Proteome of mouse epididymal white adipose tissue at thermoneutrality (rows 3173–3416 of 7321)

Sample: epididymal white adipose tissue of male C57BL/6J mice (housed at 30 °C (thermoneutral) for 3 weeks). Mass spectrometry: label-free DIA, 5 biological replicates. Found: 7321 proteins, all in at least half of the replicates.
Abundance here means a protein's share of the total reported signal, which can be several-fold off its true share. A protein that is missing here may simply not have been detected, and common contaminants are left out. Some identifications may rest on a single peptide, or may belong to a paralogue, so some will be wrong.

3173. Protein FAM177A1 (Fam177a1) [Q8BR63]  22 ppm
3174. Dual specificity mitogen-activated protein kinase kinase 6 (Map2k6) [P70236]  22 ppm
3175. DnaJ homolog subfamily C member 7 (Dnajc7) [Q9QYI3]  22 ppm
3176. Elongator complex protein 3 (Elp3) [Q9CZX0]  22 ppm
3177. Integrin alpha-3 (Itga3) [Q62470]  22 ppm
3178. 45 kDa calcium-binding protein (Sdf4) [Q61112]  22 ppm
3179. RelA-associated inhibitor (Ppp1r13l) [Q5I1X5]  22 ppm
3180. H-2 class II histocompatibility antigen, E-B beta chain (H2-Eb1) [P04230]  22 ppm
3181. Histone-lysine N-methyltransferase SETD7 (Setd7) [Q8VHL1]  22 ppm
3182. Ras GTPase-activating protein-binding protein 1 (G3bp1) [P97855]  22 ppm
3183. ATP-binding cassette sub-family C member 3 (Abcc3) [B2RX12]  22 ppm
3184. Epsin-2 (Epn2) [Q8CHU3]  22 ppm
3185. Coiled-coil-helix-coiled-coil-helix domain-containing protein 2 (Chchd2) [Q9D1L0]  22 ppm
3186. Xaa-Pro aminopeptidase 2 (Xpnpep2) [B1AVD1]  22 ppm
3187. Caspase-1 (Casp1) [P29452]  22 ppm
3188. Ectonucleoside triphosphate diphosphohydrolase 5 (Entpd5) [Q9WUZ9]  22 ppm
3189. Double-strand-break repair protein rad21 homolog (Rad21) [Q61550]  22 ppm
3190. Junction plakoglobin (Jup) [Q02257]  22 ppm
3191. Translation initiation factor eIF2B subunit epsilon (Eif2b5) [Q8CHW4]  22 ppm
3192. WASH complex subunit 2 (Washc2) [Q6PGL7]  22 ppm
3193. Dedicator of cytokinesis protein 1 (Dock1) [Q8BUR4]  22 ppm
3194. WD repeat-containing protein 5 (Wdr5) [P61965]  22 ppm
3195. Prostaglandin-H2 D-isomerase (Ptgds) [O09114]  22 ppm
3196. Protein FAM210A (Fam210a) [Q8BGY7]  22 ppm
3197. Striatin-4 (Strn4) [P58404]  22 ppm
3198. X-ray repair cross-complementing protein 6 (Xrcc6) [P23475]  22 ppm
3199. Procollagen C-endopeptidase enhancer 1 (Pcolce) [Q61398]  22 ppm
3200. Reticulophagy regulator 3 (Retreg3) [Q9CQV4]  22 ppm
3201. E3 ubiquitin-protein ligase MARCHF5 (Marchf5) [Q3KNM2]  22 ppm
3202. Complement C1q and tumor necrosis factor-related protein 9 (C1qtnf9) [Q4ZJN1]  22 ppm
3203. Small ribosomal subunit protein uS9m (Mrps9) [Q9D7N3]  22 ppm
3204. [F-actin]-monooxygenase MICAL1 (Mical1) [Q8VDP3]  22 ppm
3205. GDP-fucose protein O-fucosyltransferase 4 (Fut11) [Q8BHC9]  22 ppm
3206. NudC domain-containing protein 3 (Nudcd3) [Q8R1N4]  22 ppm
3207. Large ribosomal subunit protein mL46 (Mrpl46) [Q9EQI8]  22 ppm
3208. Sister chromatid cohesion protein PDS5 homolog B (Pds5b) [Q4VA53]  22 ppm
3209. CDK5 regulatory subunit-associated protein 3 (Cdk5rap3) [Q99LM2]  21 ppm
3210. RNA-binding motif, single-stranded-interacting protein 3 (Rbms3/Rbms1) [Q8BWL5]  21 ppm
3211. ELKS/Rab6-interacting/CAST family member 1 (Erc1) [Q99MI1]  21 ppm
3212. Large ribosomal subunit protein bL19m (Mrpl19) [Q9D338]  21 ppm
3213. Histidine--tRNA ligase, mitochondrial (Hars2) [Q99KK9]  21 ppm
3214. Dihydrofolate reductase (Dhfr) [P00375]  21 ppm
3215. Myosin light chain 1/3, skeletal muscle isoform (Myl1) [P05977]  21 ppm
3216. Cdc42-interacting protein 4 (Trip10) [Q8CJ53]  21 ppm
3217. Glucosamine 6-phosphate N-acetyltransferase (Gnpnat1) [Q9JK38]  21 ppm
3218. Metastasis-associated protein MTA2 (Mta2) [Q9R190]  21 ppm
3219. Bcl-2-like protein 2 (Bcl2l2) [P70345]  21 ppm
3220. Eosinophil peroxidase (Epx) [P49290]  21 ppm
3221. Amyloid beta precursor like protein 2 (Aplp2) [Q06335]  21 ppm
3222. Phenazine biosynthesis-like domain-containing protein 2 (Pbld2/Pbld1) [Q9CXN7]  21 ppm
3223. [Pyruvate dehydrogenase (acetyl-transferring)] kinase isozyme 1, mitochondrial (Pdk1) [Q8BFP9]  21 ppm
3224. KH domain-containing, RNA-binding, signal transduction-associated protein 1 (Khdrbs1) [Q60749]  21 ppm
3225. ATP synthase F(0) complex subunit j, mitochondrial (Atp5mj) [P56379]  21 ppm
3226. Biotinidase (Btd) [Q8CIF4]  21 ppm
3227. TRIO and F-actin-binding protein (Triobp) [Q99KW3]  21 ppm
3228. Group XIIA secretory phospholipase A2 (Pla2g12a) [Q9EPR2]  21 ppm
3229. BLOC-1-related complex subunit 5 (Borcs5) [Q9D920]  21 ppm
3230. Mannosyl-oligosaccharide 1,2-alpha-mannosidase IA (Man1a1) [P45700]  21 ppm
3231. Ras-related protein Rab-24 (Rab24) [P35290]  21 ppm
3232. Vacuolar fusion protein CCZ1 homolog (Ccz1) [Q8C1Y8]  21 ppm
3233. Serine/threonine-protein phosphatase 2A 55 kDa regulatory subunit B delta isoform (Ppp2r2d) [Q925E7]  21 ppm
3234. Ectonucleotide pyrophosphatase/phosphodiesterase family member 3 (Enpp3) [Q6DYE8]  21 ppm
3235. Rho guanine nucleotide exchange factor 1 (Arhgef1) [Q61210]  21 ppm
3236. D-beta-hydroxybutyrate dehydrogenase, mitochondrial (Bdh1) [Q80XN0]  21 ppm
3237. Cdc42 effector protein 4 (Cdc42ep4) [Q9JM96]  21 ppm
3238. Ribosome-releasing factor 2, mitochondrial (Gfm2) [Q8R2Q4]  21 ppm
3239. Polyribonucleotide nucleotidyltransferase 1, mitochondrial (Pnpt1) [Q8K1R3]  21 ppm
3240. 3-phosphoinositide-dependent protein kinase 1 (Pdpk1) [Q9Z2A0]  21 ppm
3241. GA-binding protein alpha chain (Gabpa) [Q00422]  21 ppm
3242. Interleukin enhancer-binding factor 3 (Ilf3) [Q9Z1X4]  21 ppm
3243. Protein arginine methyltransferase NDUFAF7, mitochondrial (Ndufaf7) [Q9CWG8]  21 ppm
3244. AMP deaminase 2 (Ampd2) [Q9DBT5]  21 ppm
3245. Disks large-associated protein 4 (Dlgap4) [B1AZP2]  21 ppm
3246. Trans-Golgi network integral membrane protein 1 (Tgoln1) [Q62313]  21 ppm
3247. Rab GTPase-activating protein 1 (Rabgap1) [A2AWA9]  21 ppm
3248. Toll-like receptor 3 (Tlr3) [Q99MB1]  21 ppm
3249. Ubiquitin conjugation factor E4 B (Ube4b) [Q9ES00]  21 ppm
3250. GPI-anchor transamidase (Pigk) [Q9CXY9]  21 ppm
3251. Mitochondrial carrier homolog 1 (Mtch1) [Q791T5]  21 ppm
3252. EARP and GARP complex-interacting protein 1 (Eipr1) [Q8K0G5]  21 ppm
3253. Rab GTPase-binding effector protein 2 (Rabep2) [Q91WG2]  21 ppm
3254. Vacuolar protein sorting-associated protein 11 homolog (Vps11) [Q91W86]  21 ppm
3255. ADP-ribosylation factor-like protein 4A (Arl4a) [P61213]  21 ppm
3256. Interleukin-6 receptor subunit beta (Il6st) [Q00560]  21 ppm
3257. Mevalonate kinase (Mvk) [Q9R008]  21 ppm
3258. Adhesion G protein-coupled receptor F5 (Adgrf5) [G5E8Q8]  21 ppm
3259. T-cell immunomodulatory protein (Itfg1) [Q99KW9]  21 ppm
3260. Jupiter microtubule associated homolog 2 (Jpt2) [Q6PGH2]  21 ppm
3261. Phospholipid-transporting ATPase IF (Atp11b) [Q6DFW5]  21 ppm
3262. RAB11-binding protein RELCH (Relch) [Q148V7]  21 ppm
3263. Amyloid-beta precursor protein (App) [P12023]  21 ppm
3264. Phosphatidylinositol 5-phosphate 4-kinase type-2 alpha (Pip4k2a/Pip4k2b) [O70172]  21 ppm
3265. Chemerin-like receptor 1 (Cmklr1) [P97468]  21 ppm
3266. Exocyst complex component 8 (Exoc8) [Q6PGF7]  21 ppm
3267. Structural maintenance of chromosomes flexible hinge domain-containing protein 1 (Smchd1) [Q6P5D8]  21 ppm
3268. Polyadenylate-binding protein-interacting protein 2B (Paip2b) [Q91W45]  21 ppm
3269. Protein unc-119 homolog B (Unc119b/Unc119) [Q8C4B4]  21 ppm
3270. Armadillo repeat-containing protein 1 (Armc1) [Q9D7A8]  21 ppm
3271. Small ribosomal subunit protein mS27 (Mrps27) [Q8BK72]  21 ppm
3272. Pleckstrin homology-like domain family B member 1 (Phldb1) [Q6PDH0]  21 ppm
3273. Structural maintenance of chromosomes protein 1A (Smc1a) [Q9CU62]  21 ppm
3274. FAST kinase domain-containing protein 4 (Tbrg4) [Q91YM4]  21 ppm
3275. Nuclear pore complex protein Nup133 (Nup133) [Q8R0G9]  21 ppm
3276. SUN domain-containing protein 2 (Sun2) [Q8BJS4]  21 ppm
3277. Ras-related protein Rap-2c (Rap2c) [Q8BU31]  21 ppm
3278. COMM domain-containing protein 5 (Commd5) [Q8R395]  21 ppm
3279. Phosphatidylinositol 3,4,5-trisphosphate 3-phosphatase and dual-specificity protein phosphatase PTEN (Pten) [O08586]  21 ppm
3280. Coiled-coil domain-containing protein 25 (Ccdc25) [Q78PG9]  21 ppm
3281. Dedicator of cytokinesis protein 7 (Dock7/Dock6) [Q8R1A4]  21 ppm
3282. E3 ubiquitin-protein ligase HECTD3 (Hectd3) [Q3U487]  21 ppm
3283. Broad substrate specificity ATP-binding cassette transporter ABCG2 (Abcg2) [Q7TMS5]  21 ppm
3284. ADP-ribosylation factor-like protein 2 (Arl2) [Q9D0J4]  21 ppm
3285. Arfaptin-1 (Arfip1) [G5E8V9]  21 ppm
3286. Signal-transducing adaptor protein 1 (Stap1) [Q9JM90]  21 ppm
3287. Protein phosphatase 1 regulatory subunit 12C (Ppp1r12c) [Q3UMT1]  21 ppm
3288. Junctional cadherin 5-associated protein (Jcad) [Q5DTX6]  21 ppm
3289. FYVE and coiled-coil domain-containing protein 1 (Fyco1) [Q8VDC1]  21 ppm
3290. Dynein light chain Tctex-type 3 (Dynlt3) [P56387]  21 ppm
3291. Serine/threonine-protein kinase SIK2 (Sik2) [Q8CFH6]  21 ppm
3292. C-terminal-binding protein 2 (Ctbp2) [P56546]  21 ppm
3293. Ras-interacting protein 1 (Rasip1) [Q3U0S6]  21 ppm
3294. 6-phosphofructo-2-kinase/fructose-2,6-bisphosphatase 1 (Pfkfb1) [P70266]  21 ppm
3295. Nucleotide exchange factor SIL1 (Sil1) [Q9EPK6]  21 ppm
3296. Nesprin-2 (Syne2) [Q6ZWQ0]  21 ppm
3297. Aldehyde dehydrogenase family 16 member A1 (Aldh16a1) [Q571I9]  21 ppm
3298. Transcription factor JunD (Jund) [P15066]  21 ppm
3299. TRAF-type zinc finger domain-containing protein 1 (Trafd1) [Q3UDK1]  21 ppm
3300. Transient receptor potential cation channel subfamily M member 5 (Trpm5) [Q9JJH7]  21 ppm
3301. RNA-binding motif, single-stranded-interacting protein 1 (Rbms1) [Q91W59]  21 ppm
3302. Transcription elongation factor SPT5 (Supt5h) [O55201]  21 ppm
3303. DNA-directed RNA polymerase II subunit RPB1 (Polr2a) [P08775]  21 ppm
3304. Glucosamine-6-phosphate deaminase 2 (Gnpda2) [Q9CRC9]  21 ppm
3305. Glycerol-3-phosphate acyltransferase 4 (Gpat4) [Q8K2C8]  21 ppm
3306. Vacuolar protein sorting-associated protein 52 homolog (Vps52) [Q8C754]  21 ppm
3307. AP2-associated protein kinase 1 (Aak1) [Q3UHJ0]  21 ppm
3308. N-acylneuraminate cytidylyltransferase (Cmas) [Q99KK2]  21 ppm
3309. Abl interactor 1 (Abi1) [Q8CBW3]  21 ppm
3310. Protein farnesyltransferase subunit beta (Fntb) [Q8K2I1]  20 ppm
3311. Rho GTPase-activating protein 18 (Arhgap18) [Q8K0Q5]  20 ppm
3312. NAD(P)H oxidoreductase RTN4IP1, mitochondrial (Rtn4ip1) [Q924D0]  20 ppm
3313. Nuclear pore complex protein Nup155 (Nup155) [Q99P88]  20 ppm
3314. FACT complex subunit SSRP1 (Ssrp1) [Q08943]  20 ppm
3315. TRPM8 channel-associated factor 2 (Tcaf2) [Q921K8]  20 ppm
3316. Ubiquitin carboxyl-terminal hydrolase 4 (Usp4/Usp15/Usp11) [P35123]  20 ppm
3317. WD repeat-containing protein 13 (Wdr13) [Q91V09]  20 ppm
3318. Glucocorticoid receptor (Nr3c1) [P06537]  20 ppm
3319. Ubiquitin carboxyl-terminal hydrolase 47 (Usp47) [Q8BY87]  20 ppm
3320. Fermitin family homolog 1 (Fermt1/Fermt2) [P59113]  20 ppm
3321. Isochorismatase domain-containing protein 2B (Isoc2b) [Q9DCC7]  20 ppm
3322. Large neutral amino acids transporter small subunit 4 (Slc43a2) [Q8CGA3]  20 ppm
3323. Thiamine pyrophosphokinase 1 (Tpk1) [Q9R0M5]  20 ppm
3324. Actin filament-associated protein 1 (Afap1) [Q80YS6]  20 ppm
3325. Xaa-Arg dipeptidase (Pm20d2) [A3KG59]  20 ppm
3326. Creatine kinase U-type, mitochondrial (Ckmt1/Ckmt2) [P30275]  20 ppm
3327. BRO1 domain-containing protein BROX (Brox) [Q8K2Q7]  20 ppm
3328. Coiled-coil and C2 domain-containing protein 1B (Cc2d1b) [Q8BRN9]  20 ppm
3329. Methionine-R-sulfoxide reductase B2, mitochondrial (Msrb2) [Q78J03]  20 ppm
3330. U1 small nuclear ribonucleoprotein C (Snrpc) [Q62241]  20 ppm
3331. Lymphatic vessel endothelial hyaluronic acid receptor 1 (Lyve1) [Q8BHC0]  20 ppm
3332. Thioredoxin-related transmembrane protein 4 (Tmx4) [Q8C0L0]  20 ppm
3333. Protein arginine N-methyltransferase 5 (Prmt5) [Q8CIG8]  20 ppm
3334. Carbonic anhydrase 13 (Ca13) [Q9D6N1]  20 ppm
3335. Beta-parvin (Parvb) [Q9ES46]  20 ppm
3336. Cytosolic endo-beta-N-acetylglucosaminidase (Engase) [Q8BX80]  20 ppm
3337. Bis(5'-adenosyl)-triphosphatase (Fhit) [O89106]  20 ppm
3338. Probable phospholipid-transporting ATPase IIA (Atp9a) [O70228]  20 ppm
3339. N-acyl-phosphatidylethanolamine-hydrolyzing phospholipase D (Napepld) [Q8BH82]  20 ppm
3340. WD repeat domain phosphoinositide-interacting protein 4 (Wdr45) [Q91VM3]  20 ppm
3341. Uridine 5'-monophosphate synthase (Umps) [P13439]  20 ppm
3342. Proline-rich AKT1 substrate 1 (Akt1s1) [Q9D1F4]  20 ppm
3343. Protein O-glucosyltransferase 1 (Poglut1) [Q8BYB9]  20 ppm
3344. WD repeat-containing protein 44 (Wdr44) [Q6NVE8]  20 ppm
3345. 5'-3' exonuclease PLD3 (Pld3) [O35405]  20 ppm
3346. Cytochrome b-c1 complex subunit 10 (Uqcr11) [Q9CPX8]  20 ppm
3347. Chloride intracellular channel protein 6 (Clic6/Clic5/Clic4) [Q8BHB9]  20 ppm
3348. Mitochondrial chaperone BCS1 (Bcs1l) [Q9CZP5]  20 ppm
3349. Arf-GAP domain and FG repeat-containing protein 1 (Agfg1) [Q8K2K6]  20 ppm
3350. Immunoglobulin superfamily member 8 (Igsf8) [Q8R366]  20 ppm
3351. Cytochrome P450 2D10 (Cyp2d10/Cyp2d26) [P24456]  20 ppm
3352. Microtubule organization protein AKNA (Akna) [Q80VW7]  20 ppm
3353. Trafficking protein particle complex subunit 9 (Trappc9) [Q3U0M1]  20 ppm
3354. Haloacid dehalogenase-like hydrolase domain-containing 5 (Hdhd5) [Q91WM2]  20 ppm
3355. Pumilio homolog 3 (Pum3) [Q8BKS9]  20 ppm
3356. Complex I intermediate-associated protein 30, mitochondrial (Ndufaf1) [Q9CWX2]  20 ppm
3357. Sialoadhesin (Siglec1) [Q62230]  20 ppm
3358. Phenylalanine-4-hydroxylase (Pah) [P16331]  20 ppm
3359. Erbin (Erbin) [Q80TH2]  20 ppm
3360. Guanylate cyclase soluble subunit alpha-1 (Gucy1a1) [Q9ERL9]  20 ppm
3361. Calcium homeostasis endoplasmic reticulum protein (Cherp) [Q8CGZ0]  20 ppm
3362. Interferon-activable protein 204 (Ifi204) [P0DOV2]  20 ppm
3363. Leucine-rich repeat flightless-interacting protein 1 (Lrrfip1) [Q3UZ39]  20 ppm
3364. Signal transducing adapter molecule 1 (Stam) [P70297]  20 ppm
3365. Secretory carrier-associated membrane protein 1 (Scamp1) [Q8K021]  20 ppm
3366. Electrogenic aspartate/glutamate antiporter SLC25A12, mitochondrial (Slc25a12) [Q8BH59]  20 ppm
3367. Immunoglobulin superfamily containing leucine-rich repeat protein (Islr) [Q6GU68]  20 ppm
3368. Optineurin (Optn) [Q8K3K8]  20 ppm
3369. Protein phosphatase 1 regulatory subunit 14B (Ppp1r14b) [Q62084]  20 ppm
3370. Lipopolysaccharide-induced tumor necrosis factor-alpha factor homolog (Litaf) [Q9JLJ0]  20 ppm
3371. CD63 antigen (Cd63) [P41731]  20 ppm
3372. Schlafen family member 5 (Slfn5) [Q8CBA2]  20 ppm
3373. Mitogen-activated protein kinase kinase kinase kinase 4 (Map4k4/Mink1) [P97820]  20 ppm
3374. Transmembrane protein 256 (Tmem256) [Q5F285]  20 ppm
3375. Rab-interacting lysosomal protein (Rilp) [Q5ND29]  20 ppm
3376. Dystrobrevin beta (Dtnb/Dtna) [O70585]  20 ppm
3377. Elongator complex protein 2 (Elp2) [Q91WG4]  20 ppm
3378. WD repeat-containing protein 11 (Wdr11) [Q8K1X1]  20 ppm
3379. Glycine N-acyltransferase-like protein (Gm4952) [Q5FW57]  20 ppm
3380. E3 ubiquitin-protein ligase RNF114 (Rnf114) [Q9ET26]  20 ppm
3381. DENN domain-containing protein 4C (Dennd4c) [A6H8H2]  20 ppm
3382. UBX domain-containing protein 4 (Ubxn4) [Q8VCH8]  20 ppm
3383. Peripheral plasma membrane protein CASK (Cask) [O70589]  20 ppm
3384. Acyl-coenzyme A synthetase ACSM5, mitochondrial (Acsm5) [Q8BGA8]  20 ppm
3385. Steroid receptor RNA activator 1 (Sra1) [Q80VJ2]  20 ppm
3386. Vacuolar protein sorting-associated protein 51 homolog (Vps51) [Q3UVL4]  20 ppm
3387. Casein kinase I isoform alpha (Csnk1a1) [Q8BK63]  20 ppm
3388. Peptidyl-prolyl cis-trans isomerase F, mitochondrial (Ppif) [Q99KR7]  20 ppm
3389. Pyrethroid hydrolase Ces2a (Ces2a) [Q8QZR3]  20 ppm
3390. CD302 antigen (Cd302) [Q9DCG2]  20 ppm
3391. Metal transporter CNNM2 (Cnnm2) [Q3TWN3]  20 ppm
3392. VPS35 endosomal protein-sorting factor-like (Vps35l) [Q8BWQ6]  20 ppm
3393. Mitochondrial import receptor subunit TOM34 (Tomm34) [Q9CYG7]  20 ppm
3394. Transferrin receptor protein 1 (Tfrc) [Q62351]  20 ppm
3395. Neurofilament heavy polypeptide (Nefh/Krt6a/Krt2/…) [P19246]  20 ppm
3396. Receptor-interacting serine/threonine-protein kinase 1 (Ripk1) [Q60855]  20 ppm
3397. Trafficking protein particle complex subunit 11 (Trappc11) [B2RXC1]  20 ppm
3398. Neprilysin (Mme) [Q61391]  20 ppm
3399. Hemoglobin subunit beta-2 (Hbb-b2) [P02089]  20 ppm
3400. Transcription initiation factor IIA subunit 2 (Gtf2a2) [Q80ZM7]  20 ppm
3401. SWI/SNF-related matrix-associated actin-dependent regulator of chromatin subfamily B member 1 (Smarcb1) [Q9Z0H3]  19 ppm
3402. Mitochondrial inner membrane protein OXA1L (Oxa1l) [Q8BGA9]  19 ppm
3403. RNA-binding protein 12 (Rbm12) [Q8R4X3]  19 ppm
3404. Alkaline phosphatase, tissue-nonspecific isozyme (Alpl) [P09242]  19 ppm
3405. Surfeit locus protein 1 (Surf1) [P09925]  19 ppm
3406. Zinc finger Ran-binding domain-containing protein 2 (Zranb2) [Q9R020]  19 ppm
3407. Interleukin-1 receptor-associated kinase 1 (Irak1) [Q62406]  19 ppm
3408. Ubiquitin conjugation factor E4 A (Ube4a) [E9Q735]  19 ppm
3409. Dynactin subunit 4 (Dctn4) [Q8CBY8]  19 ppm
3410. Phosphatidylcholine transfer protein (Pctp) [P53808]  19 ppm
3411. Lon protease homolog 2, peroxisomal (Lonp2) [Q9DBN5]  19 ppm
3412. Peptidyl-prolyl cis-trans isomerase FKBP10 (Fkbp10) [Q61576]  19 ppm
3413. Cytochrome c oxidase assembly factor 7 (Coa7) [Q921H9]  19 ppm
3414. RNA 3'-terminal phosphate cyclase (RtcA) [Q9D7H3]  19 ppm
3415. Mitochondrial import inner membrane translocase subunit Tim9 (Timm9) [Q9WV98]  19 ppm
3416. Erlin-1 (Erlin1) [Q91X78]  19 ppm